## Threonylcarbamoyl-AMP synthase (tsaC), Pseudomonas aeruginosa [Q9I7A5]

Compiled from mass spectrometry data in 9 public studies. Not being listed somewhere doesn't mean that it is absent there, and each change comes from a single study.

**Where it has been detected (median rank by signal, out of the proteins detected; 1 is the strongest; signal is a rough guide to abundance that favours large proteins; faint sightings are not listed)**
cultured cells: no. 1800 of 3400 (8 studies, middle half 1600 to 2000)

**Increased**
Pseudomonas aeruginosa PA14 liquid cultures | 3 h vs 1 h of growth | 2.6-fold (n=4)
Pseudomonas aeruginosa PA14 liquid cultures | 6 h vs 1 h of growth | 2.5-fold (n=4)